**Mus musculus Iigp1c – Interferon inducible GTPase 1C [Q3UED7]**

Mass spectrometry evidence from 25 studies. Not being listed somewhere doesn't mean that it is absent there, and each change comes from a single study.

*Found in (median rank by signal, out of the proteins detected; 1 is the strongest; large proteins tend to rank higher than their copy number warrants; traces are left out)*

liver sinusoidal endothelial cells [no. 1200 of 6500 (1 study)]
dentate gyrus [no. 1100 of 4700 (1 study)]
liver [no. 2300 of 5500 (16 studies, middle half 1700 to 2500)]
CD8+ T cells [no. 3700 of 7700 (2 studies, 2700 to 4600)]
peritoneal macrophages [no. 3700 of 6800 (1 study)]
lymph node T cells [no. 4100 of 7000 (1 study)]

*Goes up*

high-fat diet steatosis vs control diet, in extracellular vesicles secreted from mouse liver: 3.9× (n=10)
high-fat diet vs low-fat diet, in liver of mice: 1.7× (n=5)

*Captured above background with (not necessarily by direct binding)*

3XFLAG-YAP pull-down vs 3XFLAG-Ruby pull-down, in anti-FLAG pull-downs from conditionally immortalized mouse podocytes (hsMPs) expressing 3XFLAG-tagged protein: quantified only in YAP bait (n=5)

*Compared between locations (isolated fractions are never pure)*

kidney vs liver, ZT4, in Mus musculus nuclear extract: quantified only in Liver ZT4 (n=3)
kidney vs liver, ZT10, in Mus musculus nuclear extract: quantified only in Liver ZT10 (n=3)
lung vs liver, ZT7, in Mus musculus nuclear extract: quantified only in Liver ZT7 (n=3)
lung vs liver, ZT10, in Mus musculus nuclear extract: quantified only in Liver ZT10 (n=3)